## Proteins of isolated cilia from Chlamydomonas reinhardtii grown at 18 °C (rows 1–269 of 1079)

Cilia (flagella) were detached and isolated from cultures of the green alga Chlamydomonas reinhardtii grown at 18 °C, a non-stressful ambient temperature, and their proteins were measured. Chlamydomonas cilia are a classic model for motile cilia: a microtubule axoneme with dynein arms and radial spokes, assembled and maintained by intraflagellar transport.

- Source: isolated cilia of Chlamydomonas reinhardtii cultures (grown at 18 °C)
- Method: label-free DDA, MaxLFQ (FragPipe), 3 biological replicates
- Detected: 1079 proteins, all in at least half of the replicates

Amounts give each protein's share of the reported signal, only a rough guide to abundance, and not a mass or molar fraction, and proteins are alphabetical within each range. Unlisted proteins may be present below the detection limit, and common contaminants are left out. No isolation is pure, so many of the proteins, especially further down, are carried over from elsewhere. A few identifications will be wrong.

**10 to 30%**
- TUBA1, Tubulin alpha-1 chain | known location: cytoplasm and cytoskeleton

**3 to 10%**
- CHLRE_09g392867v5, Uncharacterized protein
- TUBB1, Tubulin beta-1/beta-2 chain

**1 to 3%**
- CFAP20, Cilia- and flagella-associated protein 20
- CHLRE_02g081050v5, Flagellar associated protein
- CHLRE_09g390615v5, Fungal lipase-type domain-containing protein
- CHLRE_16g650600v5, Tyrosine-protein kinase ephrin type A/B receptor-like domain-containing protein

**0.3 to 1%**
- CHLRE_01g029750v5, adenylate kinase
- CHLRE_02g091700v5, RIB72 protein
- CHLRE_02g142126v5, Uncharacterized protein
- CHLRE_02g145100v5, Calcium-transporting ATPase
- CHLRE_03g145127v5, PLD phosphodiesterase domain-containing protein
- CHLRE_03g169400v5, UDP-glucuronate decarboxylase
- CHLRE_03g180750v5, 5-methyltetrahydropteroyltriglutamate--homocysteine S-methyltransferase
- CHLRE_06g278185v5, UDP-glucose 6-dehydrogenase
- CHLRE_06g298650v5, RNA helicase
- CHLRE_09g403800v5, Uncharacterized protein
- CHLRE_11g467700v5, Uroporphyrinogen decarboxylase
- CHLRE_11g467781v5, ABC transporter domain-containing protein
- CHLRE_11g476050v5, AAA+ ATPase domain-containing protein
- CHLRE_12g489750v5, Cilia- and flagella-associated protein 52
- CHLRE_12g506000v5, Uncharacterized protein
- CHLRE_12g529700v5, Uncharacterized protein
- CHLRE_14g614850v5, Flagellar associated protein
- Cre01.g066917_4532.1.p
- Cre03.g156900_4532.1.p
- Cre03.g176833_4532.1.p
- Cre04.g229300_4532.1.p
- Cre04.g232104_4532.1.p
- Cre07.g330200_4532.1.p
- Cre08.g376550_4532.1.p
- Cre12.g548400_4532.1.p
- Cre15.g801777_4532.1.p
- PHOT, Phototropin
- Q39591, Dynein 14 kDa light chain, flagellar outer arm
- RSP1, Flagellar radial spoke protein 1
- RSP2, Flagellar radial spoke protein 2

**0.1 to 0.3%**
- ABT, ADP,ATP carrier protein
- ATP2, ATP synthase subunit beta, mitochondrial
- CHLREDRAFT_24358, Tektin
- CHLRE_01g002300v5, Peptidyl-prolyl cis-trans isomerase
- CHLRE_01g010400v5, Uncharacterized protein
- CHLRE_01g025400v5, Uncharacterized protein
- CHLRE_01g031100v5, PDZ domain-containing protein
- CHLRE_01g044800v5, formate C-acetyltransferase
- CHLRE_01g045350v5, Flagellar associated protein
- CHLRE_01g055453v5, ACT domain-containing protein
- CHLRE_02g073750v5, Kinesin-like protein
- CHLRE_02g076250v5, Elongation factor G, chloroplastic
- CHLRE_02g090050v5, Uncharacterized protein
- CHLRE_02g094350v5, Importin subunit alpha
- CHLRE_02g114600v5, Peroxiredoxin
- CHLRE_02g141606v5, Dynein axonemal heavy chain 7
- CHLRE_03g168200v5, Cilia- and flagella-associated protein 69 ARM repeats domain-containing protein
- CHLRE_03g185650v5, Cilia- and flagella-associated protein 251
- CHLRE_03g189400v5, serine--tRNA ligase
- CHLRE_03g204250v5, Adenosylhomocysteinase
- CHLRE_04g217914v5, Uncharacterized protein
- CHLRE_04g222700v5, Elongation factor 3
- CHLRE_05g233300v5, diphthine methyl ester synthase
- CHLRE_05g234640v5, Uncharacterized protein
- CHLRE_05g244250v5, Dynein axonemal heavy chain 7
- CHLRE_06g250300v5, Cytoplasmic dynein 2 heavy chain 1
- CHLRE_06g284750v5, Tr-type G domain-containing protein
- CHLRE_07g345400v5, Cilia- and flagella-associated protein 70
- CHLRE_07g347050v5, EF-hand domain-containing protein
- CHLRE_08g362100v5, PAS domain-containing protein
- CHLRE_08g364300v5, VWFA domain-containing protein
- CHLRE_08g372100v5, Uncharacterized protein
- CHLRE_09g386736v5, Cilia- and flagella-associated protein 44
- CHLRE_09g386750v5, Histidine kinase/HSP90-like ATPase domain-containing protein
- CHLRE_09g389150v5, Uncharacterized protein
- CHLRE_09g389689v5, aspartate-semialdehyde dehydrogenase
- CHLRE_09g392282v5, Uncharacterized protein
- CHLRE_09g392350v5, RRM domain-containing protein
- CHLRE_09g394251v5, Sperm-associated antigen 6
- CHLRE_09g396213v5, Uncharacterized protein
- CHLRE_09g407700v5, Uncharacterized protein
- CHLRE_10g421600v5, threonine--tRNA ligase
- CHLRE_10g428850v5, Dynein light chain 9
- CHLRE_10g429150v5, anthranilate phosphoribosyltransferase
- CHLRE_10g433600v5, methylenetetrahydrofolate reductase (NADH)
- CHLRE_10g434600v5, Ion transport domain-containing protein
- CHLRE_10g434750v5, Acetohydroxy-acid reductoisomerase
- CHLRE_10g456050v5, NAD(P)H dehydrogenase (quinone)
- CHLRE_10g466650v5, EF-hand domain-containing protein
- CHLRE_11g467721v5, Uncharacterized protein
- CHLRE_12g484250v5, Dynein-1, subspecies f
- CHLRE_12g485000v5, Uncharacterized protein
- CHLRE_12g492650v5, FAS1 domain-containing protein
- CHLRE_12g494800v5, Uncharacterized protein
- CHLRE_12g500500v5, Methyltransferase
- CHLRE_12g505350v5, Calcium-transporting ATPase
- CHLRE_12g513200v5, phosphopyruvate hydratase
- CHLRE_12g516200v5, Elongation factor Tu, chloroplastic
- CHLRE_12g518550v5, Uncharacterized protein
- CHLRE_12g519950v5, adenylate kinase
- CHLRE_12g523850v5, mitochondrial processing peptidase
- CHLRE_12g527750v5, Mr19,000 outer arm dynein light chain
- CHLRE_12g528000v5, CBS domain-containing protein
- CHLRE_12g531800v5, Uncharacterized protein
- CHLRE_12g536550v5, Uncharacterized protein
- CHLRE_12g544000v5, NADP-dependent oxidoreductase domain-containing protein
- CHLRE_12g546400v5, Dynein light chain roadblock
- CHLRE_12g558700v5, Nucleoside diphosphate kinase
- CHLRE_13g564400v5, Uncharacterized protein
- CHLRE_13g567950v5, Glucose-1-phosphate adenylyltransferase
- CHLRE_14g611100v5, Uncharacterized protein
- CHLRE_14g612700v5, Dynein regulatory complex subunit 7
- CHLRE_14g627576v5, AAA+ ATPase domain-containing protein
- CHLRE_14g632350v5, Uncharacterized protein
- CHLRE_16g654300v5, Nucleoside diphosphate kinase 6
- CHLRE_16g663200v5, cGMP-dependent protein kinase
- CHLRE_16g665450v5, MIR domain-containing protein
- CHLRE_16g674515v5, Uncharacterized protein
- CHLRE_16g685450v5, AAA+ ATPase domain-containing protein
- CHLRE_16g690450v5, Radial spoke protein 10
- CHLRE_16g691440v5, Cilia- and flagella-associated protein 43
- CHLRE_17g703850v5, Uncharacterized protein
- CHLRE_17g704300v5, Calponin-homology (CH) domain-containing protein
- CHLRE_17g710300v5, Pherophorin domain-containing protein
- CHLRE_17g721500v5, Starch synthase, chloroplastic/amyloplastic
- Cre01.g065822_4532.1.p
- Cre02.g076900_4532.1.p
- Cre02.g113400_4532.1.p
- Cre03.g183200_4532.1.p
- Cre05.g248400_4532.1.p
- Cre07.g328900_4532.1.p
- Cre07.g340400_4532.1.p
- Cre07.g357200_4532.1.p
- Cre09.g387171_4532.1.p
- Cre14.g617550_4532.1.p
- Cre16.g673650_4532.1.p
- CreCp.g802285_4532.1.p
- CreCp.g802297_4532.1.p
- CreCp.g802314_4532.1.p
- CreCp.g802323_4532.1.p
- CreCp.g802329_4532.1.p
- CreCp.g802331_4532.1.p
- DHC10, Dynein-1-beta heavy chain, flagellar inner arm I1 complex
- GAPA, Glyceraldehyde-3-phosphate dehydrogenase A, chloroplastic
- ODA1, Outer dynein arm protein 1
- P52908, 14-3-3-like protein
- P53498, Actin
- PORA, Protochlorophyllide reductase, chloroplastic
- PSAF, Photosystem I reaction center subunit III, chloroplastic
- PSAG, Photosystem I reaction center subunit V, chloroplastic
- RSP3, Flagellar radial spoke protein 3
- RSP4, Flagellar radial spoke protein 4
- RSP6, Flagellar radial spoke protein 6

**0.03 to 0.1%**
- ALDCHL, Fructose-bisphosphate aldolase 1, chloroplastic
- ATPC, ATP synthase gamma chain, chloroplastic
- CFAP46, Cilia- and flagella-associated protein 46
- CFAP61, Cilia- and flagella-associated protein 61
- CHLRE_01g004500v5, Aconitase/3-isopropylmalate dehydratase large subunit alpha/beta/alpha domain-containing protein
- CHLRE_01g006150v5, Tr-type G domain-containing protein
- CHLRE_01g021600v5, RNA helicase
- CHLRE_01g023787v5, ABC transporter domain-containing protein
- CHLRE_01g038250v5, Serine decarboxylase
- CHLRE_01g039500v5, Nephrocystin 3-like N-terminal domain-containing protein
- CHLRE_02g091900v5, Uncharacterized protein
- CHLRE_02g102250v5, 40S ribosomal protein S3
- CHLRE_02g107050v5, AAA+ ATPase domain-containing protein
- CHLRE_02g142687v5, ADP-ribosylation factor
- CHLRE_02g144450v5, Uncharacterized protein
- CHLRE_03g143887v5, arginine--tRNA ligase
- CHLRE_03g153700v5, Uncharacterized protein
- CHLRE_03g177900v5, Metaxin
- CHLRE_03g211521v5, UspA domain-containing protein
- CHLRE_04g223850v5, RNA helicase
- CHLRE_04g227900v5, Uncharacterized protein
- CHLRE_04g230340v5, Cilia- and flagella-associated protein 206
- CHLRE_05g245701v5, Flagellar associated protein
- CHLRE_06g249900v5, adenylate kinase
- CHLRE_06g282800v5, isocitrate lyase
- CHLRE_06g283100v5, Uncharacterized protein
- CHLRE_06g291850v5, Uncharacterized protein
- CHLRE_06g292550v5, Serine/threonine-protein phosphatase
- CHLRE_06g293582v5, Leucine--tRNA ligase
- CHLRE_06g293950v5, Serine hydroxymethyltransferase
- CHLRE_06g302800v5, non-specific serine/threonine protein kinase
- CHLRE_07g325762v5, ATPase AAA-type core domain-containing protein
- CHLRE_07g335200v5, Elongation factor Tu, chloroplastic
- CHLRE_07g339700v5, Uncharacterized protein
- CHLRE_07g342200v5, Uncharacterized protein
- CHLRE_07g354551v5, Abnormal spindle-like microcephaly-associated protein ASH domain-containing protein
- CHLRE_08g358526v5, ADP,ATP carrier protein
- CHLRE_08g362650v5, Uncharacterized protein
- CHLRE_08g367250v5, Uncharacterized protein
- CHLRE_08g368950v5, 3-dehydroquinate synthase, chloroplastic
- CHLRE_08g375050v5, Uncharacterized protein
- CHLRE_08g377350v5, Guanylate kinase 1
- CHLRE_08g383101v5, Fibronectin type-III domain-containing protein
- CHLRE_09g393954v5, Uncharacterized protein
- CHLRE_09g394436v5, H(+)-exporting diphosphatase
- CHLRE_09g397993v5, Flagellar associated protein
- CHLRE_09g400300v5, Uncharacterized protein
- CHLRE_09g416050v5, argininosuccinate synthase
- CHLRE_10g427700v5, RNA helicase
- CHLRE_10g432850v5, Flagellar associated protein
- CHLRE_10g434400v5, PF6 protein
- CHLRE_10g448850v5, Calpain catalytic domain-containing protein
- CHLRE_10g450450v5, Uncharacterized protein
- CHLRE_10g458500v5, aspartate kinase
- CHLRE_10g461050v5, H(+)-transporting two-sector ATPase
- CHLRE_11g467582v5, Uncharacterized protein
- CHLRE_11g467723v5, 3-oxoacyl-[acyl-carrier-protein] synthase
- CHLRE_11g477100v5, Uncharacterized protein
- CHLRE_11g479600v5, Calx-beta domain-containing protein
- CHLRE_11g482001v5, Uncharacterized protein
- CHLRE_12g487100v5, methionine--tRNA ligase
- CHLRE_12g493250v5, cGMP-dependent protein kinase
- CHLRE_12g495250v5, Uncharacterized protein
- CHLRE_12g502000v5, IQ motif and ubiquitin-like domain-containing protein
- CHLRE_12g511050v5, Uncharacterized protein
- CHLRE_12g511900v5, Ribulose-phosphate 3-epimerase
- CHLRE_12g522550v5, Kinesin-like protein
- CHLRE_12g536600v5, Flagellar associated protein
- CHLRE_12g545850v5, Uncharacterized protein
- CHLRE_12g546100v5, Kinesin motor domain-containing protein
- CHLRE_12g552900v5, Uncharacterized protein
- CHLRE_13g567363v5, Uncharacterized protein
- CHLRE_13g584400v5, Cilia- and flagella-associated protein 58 central coiled coil domain-containing protein
- CHLRE_14g613550v5, Uncharacterized protein
- CHLRE_14g618400v5, ABC transporter domain-containing protein
- CHLRE_14g618750v5, EF-hand domain-containing protein
- CHLRE_14g619133v5, Succinate dehydrogenase [ubiquinone] flavoprotein subunit, mitochondrial
- CHLRE_14g620600v5, Pherophorin domain-containing protein
- CHLRE_14g631200v5, IC97/Casc1 N-terminal domain-containing protein
- CHLRE_16g652400v5, EF-hand domain-containing protein
- CHLRE_16g687966v5, SAM domain-containing protein
- CHLRE_17g704850v5, adenine phosphoribosyltransferase
- CHLRE_17g708000v5, PAS domain-containing protein
- CHLRE_17g715300v5, Polycystin cation channel PKD1/PKD2 domain-containing protein
- CHLRE_17g718750v5, Uncharacterized protein
- CHLRE_17g723650v5, acetyl-CoA C-acyltransferase
- CHLRE_17g723950v5, Uncharacterized protein
- CHLRE_17g735350v5, Uncharacterized protein
- CHLRE_17g747247v5, AAA+ ATPase domain-containing protein
- Cre01.g005450_4532.1.p
- Cre02.g116750_4532.1.p
- Cre03.g188250_4532.1.p
- Cre06.g272650_4532.1.p
- Cre06.g278213_4532.1.p
- Cre06.g283050_4532.1.p
- Cre08.g367400_4532.1.p
- Cre10.g425900_4532.1.p
- Cre10.g452050_4532.1.p
- Cre10.g465250_4532.1.p
- Cre12.g509650_4532.1.p
- Cre12.g520950_4532.1.p
- Cre12.g527800_4532.1.p
- Cre13.g572700_4532.1.p
- Cre15.g801811_4532.1.p
- Cre16.g687900_4532.1.p
- CreCp.g802270_4532.1.p
- CreCp.g802313_4532.1.p
- DRC10, Dynein regulatory complex protein 10
- DRC3, Dynein regulatory complex subunit 3
- IFT172, Intraflagellar transport protein 172
- LC1, Dynein axonemal light chain 1
- METM, S-adenosylmethionine synthase
- P04352, Calmodulin
- P05434, Caltractin
- PSBP, Oxygen-evolving enhancer protein 2, chloroplastic
- Q39579, Dynein 11 kDa light chain, flagellar outer arm
- Q39580, Dynein 8 kDa light chain, flagellar outer arm
- Q39584, Dynein 18 kDa light chain, flagellar outer arm
- Q39592, Dynein 16 kDa light chain, flagellar outer arm

Alpha- and beta-tubulin lead the list, followed by axonemal components such as CFAP20, RIB72, CFAP52, radial spoke proteins RSP1 and RSP2, an outer-arm dynein light chain and tektin. Phototropin and several membrane transporters reflect the ciliary membrane. Isolated cilia preparations can carry some cell-body material, so a few chloroplast proteins may reflect carryover rather than ciliary residents.